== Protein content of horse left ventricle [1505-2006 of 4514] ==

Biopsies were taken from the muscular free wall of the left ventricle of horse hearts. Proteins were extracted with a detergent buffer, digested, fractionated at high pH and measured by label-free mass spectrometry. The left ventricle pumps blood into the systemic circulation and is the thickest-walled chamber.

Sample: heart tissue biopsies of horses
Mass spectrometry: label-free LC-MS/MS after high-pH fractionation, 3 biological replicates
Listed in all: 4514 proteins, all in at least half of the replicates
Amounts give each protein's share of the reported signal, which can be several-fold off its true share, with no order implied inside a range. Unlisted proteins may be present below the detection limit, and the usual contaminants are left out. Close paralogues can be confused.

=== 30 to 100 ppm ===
ABCB10 – ATP-binding cassette, sub-family B (MDR/TAP), member 10
ABCC1 – Equus caballus ATP-binding cassette, sub-family C (CFTR/MRP), member 1 (ABCC1), mRNA.
ABCF1 – ATP-binding cassette, sub-family F (GCN20), member 1
ACAA1 – acetyl-CoA acyltransferase 1
ACLY – ATP citrate lyase
ADI1 – acireductone dioxygenase 1
AFG1L – lactation elevated 1
AGO2 – argonaute RISC catalytic component 2
AIMP2 – aminoacyl tRNA synthetase complex-interacting multifunctional protein 2
AIP – aryl hydrocarbon receptor interacting protein
AKR1D1 – aldo-keto reductase family 1, member D1
AKT1 – v-akt murine thymoma viral oncogene homolog 1
ALDH16A1 – aldehyde dehydrogenase 16 family, member A1
AP2A1 – adaptor-related protein complex 2, alpha 1 subunit
AP2A2 – adaptor-related protein complex 2, alpha 2 subunit
AP2M1 – adaptor-related protein complex 2, mu 1 subunit
AP3B1 – adaptor-related protein complex 3, beta 1 subunit
APEX1 – APEX nuclease (multifunctional DNA repair enzyme) 1
APP – amyloid beta (A4) precursor protein
AQP1 – aquaporin 1 (Colton blood group)
ARF4 – ADP-ribosylation factor 4
ARHGAP10 – Rho GTPase activating protein 10
ARHGAP18 – Rho GTPase activating protein 18
ARL15 – ADP-ribosylation factor-like 15
ARL3 – ADP-ribosylation factor-like 3
ARL8B – ADP-ribosylation factor-like 8B
ARMC1 – Armadillo repeat-containing protein 1
ARPC4 – actin related protein 2/3 complex, subunit 4, 20kDa
ARPP19 – Uncharacterized protein
ART4 – ADP-ribosyltransferase 4 (Dombrock blood group)
ASL – Uncharacterized protein
ASPSCR1 – alveolar soft part sarcoma chromosome region, candidate 1
ASS1 – argininosuccinate synthase 1
ATL2 – atlastin GTPase 2
ATP1B4 – ATPase, Na+/K+ transporting, beta 4 polypeptide
ATP6V1H – ATPase, H+ transporting, lysosomal 50/57kDa, V1 subunit H
ATR – ATR serine/threonine kinase
AZGP1 – alpha-2-glycoprotein 1, zinc-binding
BAG2 – BCL2-associated athanogene 2
BAG6 – BCL2-associated athanogene 6
BCKDHB – branched chain keto acid dehydrogenase E1, beta polypeptide
BCKDK – branched chain ketoacid dehydrogenase kinase
BGN – Equus caballus biglycan (BGN), mRNA.
BLMH – bleomycin hydrolase
BNIP1 – BCL2/adenovirus E1B 19kDa interacting protein 1
BPGM – 2,3-bisphosphoglycerate mutase
BTF3 – basic transcription factor 3
BTF3L4 – Transcription factor BTF3-like protein 4-like protein
BZW1 – basic leucine zipper and W2 domains 1
C14orf180 – chromosome 14 open reading frame 180
C2 – complement component 2
C2orf88 – chromosome 2 open reading frame 88
C9 – Equus caballus complement component 9 (C9), mRNA.
CA4 – carbonic anhydrase IV
CACNB2 – calcium channel, voltage-dependent, beta 2 subunit
CACYBP – Uncharacterized protein
CAPZA2 – F-actin-capping protein subunit alpha-2
CARHSP1 – calcium regulated heat stable protein 1, 24kDa
CARS – cysteinyl-tRNA synthetase
CCAR2 – cell cycle and apoptosis regulator 2
CCDC124 – coiled-coil domain containing 124
CCDC127 – coiled-coil domain containing 127
CCDC22 – coiled-coil domain containing 22
CCDC51 – coiled-coil domain containing 51
CCDC69 – coiled-coil domain containing 69
CCDC90B – coiled-coil domain containing 90B
CCDC93 – Uncharacterized protein
CCS – copper chaperone for superoxide dismutase
CD151 – CD151 molecule (Raph blood group)
CD93 – CD93 molecule
CDV3 – CDV3 homolog (mouse)
CENPV – centromere protein V
CFH – Uncharacterized protein
CFI – complement factor I
CHMP4B – charged multivesicular body protein 4B
CIAPIN1 – cytokine induced apoptosis inhibitor 1
CISD3 – CDGSH iron sulfur domain 3
CLASP1 – Uncharacterized protein
CLINT1 – clathrin interactor 1
CLPX – caseinolytic mitochondrial matrix peptidase chaperone subunit
CNN1 – calponin 1, basic, smooth muscle
CNN3 – calponin 3, acidic
COA6 – cytochrome c oxidase assembly factor 6 homolog (S. cerevisiae)
COA7 – cytochrome c oxidase assembly factor 7 (putative)
COMMD3 – COMM domain containing 3
COPB2 – coatomer protein complex, subunit beta 2 (beta prime)
COPG1 – coatomer protein complex, subunit gamma 1
COPS6 – COP9 signalosome subunit 6
CORO1C – coronin, actin binding protein, 1C
CPNE1 – Equus caballus copine I (CPNE1), mRNA.
CPOX – coproporphyrinogen oxidase
CRK – v-crk avian sarcoma virus CT10 oncogene homolog
CRKL – v-crk avian sarcoma virus CT10 oncogene homolog-like
CSDC2 – cold shock domain containing C2, RNA binding
CSNK2B – casein kinase 2, beta polypeptide
CSPG4 – chondroitin sulfate proteoglycan 4
CTBP1 – C-terminal binding protein 1
CTNND1 – catenin (cadherin-associated protein), delta 1
CTPS2 – CTP synthase 2
CUL1 – cullin 1
CUL2 – cullin 2
CUL3 – cullin 3
CUL4A – Uncharacterized protein
CYFIP1 – cytoplasmic FMR1 interacting protein 1
DBNL – drebrin-like
DCTN3 – dynactin 3 (p22)
DDI2 – DNA-damage inducible 1 homolog 2 (S. cerevisiae)
DDO – D-aspartate oxidase
DDX3X – DEAD (Asp-Glu-Ala-Asp) box helicase 3, X-linked
DDX6 – DEAD (Asp-Glu-Ala-Asp) box helicase 6
DENR – density-regulated protein
DHDH – dihydrodiol dehydrogenase (dimeric)
DHODH – dihydroorotate dehydrogenase (quinone)
DHRS7 – dehydrogenase/reductase (SDR family) member 7
DIAPH1 – diaphanous-related formin 1
DPH6 – diphthamine biosynthesis 6
ECM1 – extracellular matrix protein 1
EFTUD2 – elongation factor Tu GTP binding domain containing 2
EIF3D – eukaryotic translation initiation factor 3, subunit D
EIF3E – Eukaryotic translation initiation factor 3 subunit E
EIF3I – eukaryotic translation initiation factor 3, subunit I
EIF3J – eukaryotic translation initiation factor 3, subunit J
EIF3L – eukaryotic translation initiation factor 3, subunit L
EIF4E – eukaryotic translation initiation factor 4E
EIF4E3 – eukaryotic translation initiation factor 4E family member 3
EIF5B – Uncharacterized protein
ELAVL1 – ELAV like RNA binding protein 1
EMC10 – ER membrane protein complex subunit 10
EMD – emerin
EML2 – echinoderm microtubule associated protein like 2
ENOPH1 – enolase-phosphatase 1
ENSECAG00000000680 – Uncharacterized protein
ENSECAG00000002756 – Uncharacterized protein
ENSECAG00000003616 – Uncharacterized protein
ENSECAG00000003823 – Uncharacterized protein
ENSECAG00000004449 – Uncharacterized protein
ENSECAG00000004763 – Uncharacterized protein
ENSECAG00000006095 – Uncharacterized protein
ENSECAG00000007049 – Uncharacterized protein
ENSECAG00000007112 – Uncharacterized protein
ENSECAG00000007419 – Uncharacterized protein
ENSECAG00000008349 – Uncharacterized protein
ENSECAG00000009680 – Uncharacterized protein
ENSECAG00000010013 – Uncharacterized protein
ENSECAG00000011203 – Uncharacterized protein
ENSECAG00000012046 – Uncharacterized protein
ENSECAG00000012350 – Uncharacterized protein
ENSECAG00000014189 – vesicle-associated membrane protein 2 (synaptobrevin 2)
ENSECAG00000015214 – Golgi SNAP receptor complex member 2
ENSECAG00000017887 – Peptidyl-prolyl cis-trans isomerase
ENSECAG00000019267 – Equus caballus alcohol dehydrogenase-E-isoenzyme (LOC100034242), mRNA.
ENSECAG00000019318 – Uncharacterized protein
ENSECAG00000019654 – Uncharacterized protein
ENSECAG00000019760 – Succinate dehydrogenase assembly factor 2, mitochondrial
ENSECAG00000020914 – Uncharacterized protein
ENSECAG00000021404 – Uncharacterized protein
ENSECAG00000021518 – Uncharacterized protein
ENSECAG00000023017 – Uncharacterized protein
ENSECAG00000023250 – Uncharacterized protein
EPN1 – epsin 1
EPS15L1 – epidermal growth factor receptor pathway substrate 15-like 1
ESYT2 – extended synaptotagmin-like protein 2
EXOC2 – exocyst complex component 2
EXOSC10 – exosome component 10
FAM114A2 – family with sequence similarity 114, member A2
FAM129B – family with sequence similarity 129, member B
FAM151B – family with sequence similarity 151, member B
FAM98A – Uncharacterized protein
FGGY – FGGY carbohydrate kinase domain containing
FILIP1 – filamin A interacting protein 1
FSD2 – fibronectin type III and SPRY domain containing 2
G6PD – glucose-6-phosphate dehydrogenase
GAA – glucosidase, alpha
GALK1 – galactokinase 1
GAPVD1 – GTPase activating protein and VPS9 domains 1
GATB – glutamyl-tRNA(Gln) amidotransferase, subunit B
GCAT – glycine C-acetyltransferase
GDA – guanine deaminase
GFM2 – G elongation factor, mitochondrial 2
GGH – gamma-glutamyl hydrolase (conjugase, folylpolygammaglutamyl hydrolase)
GIGYF2 – GRB10 interacting GYF protein 2
GLG1 – golgi glycoprotein 1
GLS – glutaminase
GLS2 – glutaminase 2 (liver, mitochondrial)
GMPPB – GDP-mannose pyrophosphorylase B
GMPR – guanosine monophosphate reductase
GNB2L1 – Equus caballus guanine nucleotide binding protein (G protein), beta polypeptide 2-like 1 (GNB2L1), mRNA.
GNG11 – guanine nucleotide binding protein (G protein), gamma 11
GNG12 – guanine nucleotide binding protein (G protein), gamma 12
GNG5 – guanine nucleotide binding protein (G protein), gamma 5
GORASP2 – golgi reassembly stacking protein 2, 55kDa
GSS – glutathione synthetase
HBS1L – HBS1-like translational GTPase
HDDC3 – HD domain containing 3
HERC4 – HECT and RLD domain containing E3 ubiquitin protein ligase 4
HHATL – hedgehog acyltransferase-like
HMBS – hydroxymethylbilane synthase
HNRNPH1 – heterogeneous nuclear ribonucleoprotein H1 (H)
HNRNPUL1 – heterogeneous nuclear ribonucleoprotein U-like 1
HOOK3 – hook microtubule-tethering protein 3
HS1BP3 – HCLS1 binding protein 3
HSCB – HscB mitochondrial iron-sulfur cluster co-chaperone
HSD17B12 – hydroxysteroid (17-beta) dehydrogenase 12
HSPA12B – heat shock 70kD protein 12B
HSPB8 – heat shock 22kDa protein 8
HYI – hydroxypyruvate isomerase (putative)
IGF2R – insulin-like growth factor 2 receptor
INPP1 – inositol polyphosphate-1-phosphatase
INPP5A – inositol polyphosphate-5-phosphatase, 40kDa
IP6K3 – inositol hexakisphosphate kinase 3
IPO5 – importin 5
ISCU – iron-sulfur cluster assembly enzyme
IST1 – increased sodium tolerance 1 homolog (yeast)
ITGA1 – Uncharacterized protein
ITGA6 – integrin, alpha 6
ITGB6 – integrin, beta 6
ITIH5 – inter-alpha-trypsin inhibitor heavy chain family, member 5
KHDRBS1 – KH domain containing, RNA binding, signal transduction associated 1
KIF1C – kinesin family member 1C
KLHL31 – kelch-like family member 31
KYAT3 – cysteine conjugate-beta lyase 2
LACTB2 – lactamase, beta 2
LAMA5 – laminin, alpha 5
LAMP2 – lysosomal-associated membrane protein 2
LARP1 – La ribonucleoprotein domain family, member 1
LCMT1 – leucine carboxyl methyltransferase 1
LCP1 – lymphocyte cytosolic protein 1 (L-plastin)
LIAS – lipoic acid synthetase
LIMD1 – LIM domains containing 1
LIN7C – lin-7 homolog C (C. elegans)
LXN – latexin
LYPLA2 – lysophospholipase II
LYRM1 – LYR motif-containing protein 1-like protein
LZIC – leucine zipper and CTNNBIP1 domain containing
MAOA – Equus caballus monoamine oxidase A (MAOA), mRNA.
MAP1LC3A – microtubule-associated protein 1 light chain 3 alpha
MAP2K2 – mitogen-activated protein kinase kinase 2
MAP2K4 – mitogen-activated protein kinase kinase 4
MAPK1 – mitogen-activated protein kinase 1
MAPK14 – mitogen-activated protein kinase 14
MAPK3 – mitogen-activated protein kinase 3
MAPKAPK2 – mitogen-activated protein kinase-activated protein kinase 2
MARS – methionyl-tRNA synthetase
MBNL1 – muscleblind-like splicing regulator 1
MCAM – melanoma cell adhesion molecule
MCTS1 – malignant T cell amplified sequence 1
MEMO1 – mediator of cell motility 1
MESD – mesoderm development candidate 2
METAP1D – methionyl aminopeptidase type 1D (mitochondrial)
MFGE8 – milk fat globule-EGF factor 8 protein
MFN1 – mitofusin 1
MGEA5 – meningioma expressed antigen 5 (hyaluronidase)
MGLL – monoglyceride lipase
MMRN2 – multimerin 2
MOV10 – Mov10 RISC complex RNA helicase
MRPL1 – mitochondrial ribosomal protein L1
MRPL11 – mitochondrial ribosomal protein L11
MRPL13 – mitochondrial ribosomal protein L13
MRPL17 – mitochondrial ribosomal protein L17
MRPL18 – mitochondrial ribosomal protein L18
MRPL2 – mitochondrial ribosomal protein L2
MRPL27 – mitochondrial ribosomal protein L27
MRPL28 – mitochondrial ribosomal protein L28
MRPL3 – mitochondrial ribosomal protein L3
MRPL38 – mitochondrial ribosomal protein L38
MRPL39 – mitochondrial ribosomal protein L39
MRPL4 – mitochondrial ribosomal protein L4
MRPL43 – mitochondrial ribosomal protein L43
MRPL46 – mitochondrial ribosomal protein L46
MRPL47 – mitochondrial ribosomal protein L47
MRPL49 – mitochondrial ribosomal protein L49
MRPS15 – mitochondrial ribosomal protein S15
MRPS16 – mitochondrial ribosomal protein S16
MRPS23 – mitochondrial ribosomal protein S23
MRPS26 – mitochondrial ribosomal protein S26
MRPS33 – mitochondrial ribosomal protein S33
MRPS6 – mitochondrial ribosomal protein S6
MRPS7 – mitochondrial ribosomal protein S7
MRRF – Mitochondrial ribosome-recycling factor-like protein
MSI2 – musashi RNA-binding protein 2
MSRB3 – methionine sulfoxide reductase B3
MTDH – metadherin
MTFR1L – mitochondrial fission regulator 1-like
MTHFD2L – methylenetetrahydrofolate dehydrogenase (NADP+ dependent) 2-like
MTIF2 – mitochondrial translational initiation factor 2
MTPN – myotrophin
MUL1 – mitochondrial E3 ubiquitin protein ligase 1
MVP – major vault protein
MYCBP – Uncharacterized protein
MYH10 – myosin, heavy chain 10, non-muscle
NAA10 – N(alpha)-acetyltransferase 10, NatA catalytic subunit
NAE1 – NEDD8 activating enzyme E1 subunit 1
NAGK – N-acetylglucosamine kinase
NANS – N-acetylneuraminic acid synthase
NARS – asparaginyl-tRNA synthetase
NDUFAF2 – NADH dehydrogenase (ubiquinone) complex I, assembly factor 2
NDUFAF3 – NADH dehydrogenase (ubiquinone) complex I, assembly factor 3
NDUFAF5 – NADH dehydrogenase (ubiquinone) complex I, assembly factor 5
NDUFAF6 – NADH dehydrogenase (ubiquinone) complex I, assembly factor 6
NEDD8 – neural precursor cell expressed, developmentally down-regulated 8
NEK9 – NIMA-related kinase 9
NENF – neudesin neurotrophic factor
NEXN – nexilin (F actin binding protein)
NIF3L1 – NIF3 NGG1 interacting factor 3-like 1 (S. cerevisiae)
NIT1 – nitrilase 1
NMT1 – N-myristoyltransferase 1
NRP1 – neuropilin 1
NT5C3A – 5-nucleotidase, cytosolic IIIA
NT5DC3 – 5-nucleotidase domain containing 3
NUCB1 – nucleobindin 1
NUDCD2 – NudC domain containing 2
NUDCD3 – NudC domain containing 3
NUDT16 – nudix (nucleoside diphosphate linked moiety X)-type motif 16
NUDT5 – nudix (nucleoside diphosphate linked moiety X)-type motif 5
OGT – Uncharacterized protein
OPTN – optineurin
OSBP – oxysterol binding protein
OTUB1 – OTU deubiquitinase, ubiquitin aldehyde binding 1
OXR1 – oxidation resistance 1
PABPC3 – poly(A) binding protein, cytoplasmic 1
PACS1 – phosphofurin acidic cluster sorting protein 1
PACSIN2 – protein kinase C and casein kinase substrate in neurons 2
PAFAH1B2 – Platelet-activating factor acetylhydrolase I subunit beta-like protein
PAM – peptidylglycine alpha-amidating monooxygenase
PARP1 – poly (ADP-ribose) polymerase 1
PCBD1 – pterin-4 alpha-carbinolamine dehydratase/dimerization cofactor of hepatocyte nuclear factor 1 alpha
PCYOX1 – prenylcysteine oxidase 1
PDCD6 – programmed cell death 6
PDGFRB – platelet-derived growth factor receptor, beta polypeptide
PDLIM4 – PDZ and LIM domain 4
PDP1 – pyruvate dehyrogenase phosphatase catalytic subunit 1
PDXK – pyridoxal (pyridoxine, vitamin B6) kinase
PECAM1 – platelet/endothelial cell adhesion molecule 1
PFAS – phosphoribosylformylglycinamidine synthase
PFDN6 – prefoldin subunit 6
PGRMC2 – progesterone receptor membrane component 2
PICALM – phosphatidylinositol binding clathrin assembly protein
PIP4K2B – phosphatidylinositol-5-phosphate 4-kinase, type II, beta
PITHD1 – PITH (C-terminal proteasome-interacting domain of thioredoxin-like) domain containing 1
PITPNB – phosphatidylinositol transfer protein, beta
PKIA – protein kinase (cAMP-dependent, catalytic) inhibitor alpha
PKN3 – protein kinase N3
PLCL1 – phospholipase C-like 1
PLIN2 – perilipin 2
PMM2 – phosphomannomutase 2
POFUT1 – protein O-fucosyltransferase 1
POLDIP2 – polymerase (DNA-directed), delta interacting protein 2
POPDC2 – popeye domain containing 2
PPIL1 – peptidylprolyl isomerase (cyclophilin)-like 1
PPIL3 – Peptidyl-prolyl cis-trans isomerase
PPL – periplakin
PPM1A – protein phosphatase, Mg2+/Mn2+ dependent, 1A
PPME1 – protein phosphatase methylesterase 1
PPP1R12C – protein phosphatase 1, regulatory subunit 12C
PPP3CA – protein phosphatase 3, catalytic subunit, alpha isozyme
PPP3CC – protein phosphatase 3, catalytic subunit, gamma isozyme
PPP3R1 – Uncharacterized protein
PRDX4 – peroxiredoxin 4
PRKAG2 – protein kinase, AMP-activated, gamma 2 non-catalytic subunit
PRKCDBP – protein kinase C, delta binding protein
PRPF8 – pre-mRNA processing factor 8
PRSS23 – protease, serine, 23
PSIP1 – Equus caballus PC4 and SFRS1 interacting protein 1 (PSIP1), mRNA.
PSMD10 – Uncharacterized protein
PSMD8 – proteasome (prosome, macropain) 26S subunit, non-ATPase, 8
PSME1 – proteasome (prosome, macropain) activator subunit 1 (PA28 alpha)
PSME2 – proteasome (prosome, macropain) activator subunit 2 (PA28 beta)
PSMF1 – proteasome (prosome, macropain) inhibitor subunit 1 (PI31)
PSPH – phosphoserine phosphatase
PTBP1 – polypyrimidine tract binding protein 1
PTCD3 – pentatricopeptide repeat domain 3
PTGFRN – prostaglandin F2 receptor inhibitor
PTPA – protein phosphatase 2A activator, regulatory subunit 4
PTPN23 – protein tyrosine phosphatase, non-receptor type 23
PUF60 – poly-U binding splicing factor 60KDa
RAB18 – Uncharacterized protein
RABEP1 – rabaptin, RAB GTPase binding effector protein 1
RAD23A – RAD23 homolog A (S. cerevisiae)
RALB – v-ral simian leukemia viral oncogene homolog B
RANBP1 – RAN binding protein 1
RBBP7 – retinoblastoma binding protein 7
RBM3 – RNA binding motif (RNP1, RRM) protein 3
RBPMS – RNA binding protein with multiple splicing
RCN1 – reticulocalbin 1, EF-hand calcium binding domain
REXO2 – RNA exonuclease 2
RFTN1 – raftlin, lipid raft linker 1
RGN – regucalcin
RHOT1 – ras homolog family member T1
RMDN3 – regulator of microtubule dynamics 3
ROCK1 – Equus caballus Rho-associated, coiled-coil containing protein kinase 1 (ROCK1), mRNA.
ROCK2 – Rho-associated, coiled-coil containing protein kinase 2
ROMO1 – reactive oxygen species modulator 1
RPIA – ribose 5-phosphate isomerase A
RPL29 – ribosomal protein L29
RPL36A – ribosomal protein L36a-like
RPL38 – ribosomal protein L38
RPS29 – ribosomal protein S29
RRAD – Ras-related associated with diabetes
RRBP1 – ribosome binding protein 1
RUVBL2 – RuvB-like AAA ATPase 2
SAFB2 – scaffold attachment factor B2
SARNP – SAP domain-containing ribonucleoprotein-like protein
SARS – seryl-tRNA synthetase
SCAMP1 – secretory carrier membrane protein 1
SCARB2 – scavenger receptor class B, member 2
SCFD2 – sec1 family domain containing 2
SCRN1 – secernin 1
SCRN3 – secernin 3
SEC23IP – SEC23 interacting protein
SEC62 – SEC62 homolog (S. cerevisiae)
SERPINA3 – Uncharacterized protein
SF3A1 – splicing factor 3a, subunit 1, 120kDa
SF3B1 – splicing factor 3b, subunit 1, 155kDa
SF3B2 – splicing factor 3b, subunit 2, 145kDa
SH3BGRL3 – Equus caballus SH3 domain binding glutamic acid-rich protein like 3 (SH3BGRL3), mRNA.
SIRT3 – sirtuin 3
SLC16A7 – solute carrier family 16 (monocarboxylate transporter), member 7
SLC25A5 – solute carrier family 25 (mitochondrial carrier
SMIM12 – Small integral membrane protein 12
SMYD2 – SET and MYND domain containing 2
SNAP23 – synaptosomal-associated protein, 23kDa
SNF8 – SNF8, ESCRT-II complex subunit
SNRPD1 – small nuclear ribonucleoprotein D1 polypeptide 16kDa
SNRPD2 – small nuclear ribonucleoprotein D2 polypeptide 16.5kDa
SNX6 – sorting nexin 6
SNX9 – sorting nexin 9
SORD – sorbitol dehydrogenase
SPAG9 – sperm associated antigen 9
SPART – Uncharacterized protein
SPCS2 – signal peptidase complex subunit 2 homolog (S. cerevisiae)
SQRDL – Uncharacterized protein
SRP54 – signal recognition particle 54kDa
SRP68 – signal recognition particle 68kDa
SRP72 – signal recognition particle 72kDa
SRSF1 – Equus caballus serine/arginine-rich splicing factor 1 (SRSF1), mRNA.
SRSF7 – serine/arginine-rich splicing factor 7
SSB – Lupus La protein-like protein
SSBP1 – single-stranded DNA binding protein 1, mitochondrial
STAT3 – signal transducer and activator of transcription 3 (acute-phase response factor)
STAT5A – signal transducer and activator of transcription 5A
STK26 – Uncharacterized protein
STXBP1 – syntaxin binding protein 1
SUMO2 – small ubiquitin-like modifier 4
SVIL – supervillin
SYNE2 – Uncharacterized protein
SYNJ2BP – Equus caballus synaptojanin 2 binding protein (SYNJ2BP), mRNA.
SYNRG – synergin, gamma
SZRD1 – SUZ RNA binding domain containing 1
TACC1 – transforming, acidic coiled-coil containing protein 1
TBCB – tubulin folding cofactor B
THAP4 – THAP domain containing 4
THNSL1 – threonine synthase-like 1 (S. cerevisiae)
THY1 – Uncharacterized protein
THYN1 – thymocyte nuclear protein 1
TIGAR – chromosome 12 open reading frame 5
TIMM10 – translocase of inner mitochondrial membrane 10 homolog (yeast)
TIPRL – TOR signaling pathway regulator
TMED9 – Uncharacterized protein
TMEM205 – transmembrane protein 205
TMEM263 – transmembrane protein 263
TMX1 – thioredoxin-related transmembrane protein 1
TOLLIP – toll interacting protein
TOM1 – target of myb1 (chicken)
TPPP – tubulin polymerization promoting protein
TRIM28 – tripartite motif containing 28
TRIM47 – tripartite motif containing 47
TRIM54 – tripartite motif containing 54
TRIM55 – tripartite motif containing 55
TSG101 – tumor susceptibility 101
TSN – translin
TUBB3 – tubulin, beta 3 class III
TUBB6 – tubulin, beta 6 class V
UBA3 – ubiquitin-like modifier activating enzyme 3
UBA6 – ubiquitin-like modifier activating enzyme 6
UBAP2L – ubiquitin associated protein 2-like
UBE2D3 – ubiquitin-conjugating enzyme E2D 3
UBE2K – ubiquitin-conjugating enzyme E2K
UBE3A – ubiquitin protein ligase E3A
UBL4A – ubiquitin-like 4A
UBQLN1 – ubiquilin 1
UBXN1 – UBX domain protein 1
UBXN4 – UBX domain protein 4
UBXN6 – UBX domain protein 6
UFD1 – ubiquitin fusion degradation 1 like (yeast)
UFL1 – UFM1-specific ligase 1
USP15 – ubiquitin specific peptidase 15
USP28 – ubiquitin specific peptidase 28
USP7 – ubiquitin specific peptidase 7 (herpes virus-associated)
VARS – valyl-tRNA synthetase
VASP – vasodilator-stimulated phosphoprotein
VPS26A – Uncharacterized protein
VPS29 – vacuolar protein sorting 29 homolog (S. cerevisiae)
VTA1 – vesicle (multivesicular body) trafficking 1
VTN – vitronectin
VWA8 – von Willebrand factor A domain containing 8
WARS2 – tryptophanyl tRNA synthetase 2, mitochondrial
WDR44 – WD repeat domain 44
WDR82 – WD repeat domain 82
XPNPEP3 – X-prolyl aminopeptidase (aminopeptidase P) 3, putative
XPO1 – exportin 1
YARS2 – tyrosyl-tRNA synthetase 2, mitochondrial
YKT6 – YKT6 v-SNARE homolog (S. cerevisiae)